## Zymomonas mobilis Glutamate synthase [NADPH] large chain (ZMO1117)

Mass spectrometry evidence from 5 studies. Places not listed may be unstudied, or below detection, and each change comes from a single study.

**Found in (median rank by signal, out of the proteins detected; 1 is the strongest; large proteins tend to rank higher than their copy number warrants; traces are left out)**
- cultured cells — #34 of 1500 (5 studies, 9 to 95)

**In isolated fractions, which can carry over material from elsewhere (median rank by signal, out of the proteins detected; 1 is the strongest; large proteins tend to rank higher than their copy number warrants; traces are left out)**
- cultured cells, culture medium — #310 of 1200 (1 study)

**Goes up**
- extracellular fraction (culture supernatant) of Zymomonas mobilis ZM4 expressing Caulobacter crescentus glycosyl hydrolase GH3; sucrose-adapted growth vs glucose growth: 1.6x (n=3)
- Zymomonas mobilis ZM4 cells grown in minimal medium with glucose vs Zymomonas mobilis ZM4 cells grown in rich medium with glucose; minimal vs rich medium, anaerobic, growth phase: 3.5x (n=3)
- Zymomonas mobilis ZM4 cells grown in minimal medium with glucose vs Zymomonas mobilis ZM4 cells grown in rich medium with glucose; minimal vs rich medium, anaerobic, stationary phase: 4.5x (n=3)

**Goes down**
- Zymomonas mobilis ZM4 cultures in minimal glucose medium; oxygen exposure for 120 min vs anaerobic time zero: 1.8x (n=3)
- cell pellets of Zymomonas mobilis ZM4 expressing Caulobacter crescentus glycosyl hydrolase GH3; cellobiose-adapted growth vs glucose growth: 2.3x (n=3)
- Zymomonas mobilis ZM4 cells grown in rich medium with glucose; aerobic vs anaerobic growth, rich medium, growth phase: 1.9x (n=3)
- Zymomonas mobilis ZM4 cells grown in rich medium with glucose; aerobic vs anaerobic growth, rich medium, stationary phase: 2.5x (n=3)
- anaerobic minimal-medium cultures of Zymomonas mobilis ZM4 grown on glucose; ammonium-limited shift to N2 fixation (1 h) vs ammonium-replete control at 1 h: 1.7x (n=2)
- anaerobic minimal-medium cultures of Zymomonas mobilis ZM4 grown on glucose; ammonium-limited shift to N2 fixation (2 h) vs ammonium-replete control at 2 h: 1.5x (n=2)
- anaerobic minimal-medium cultures of Zymomonas mobilis ZM4 grown on glucose; 6 h vs first sample during ammonium-limited shift to N2 fixation: 1.6x (n=3)
- Zymomonas mobilis ZM4 cultures grown anaerobically; 0.15 M isobutanol vs untreated minimal medium: 2.3x (n=4)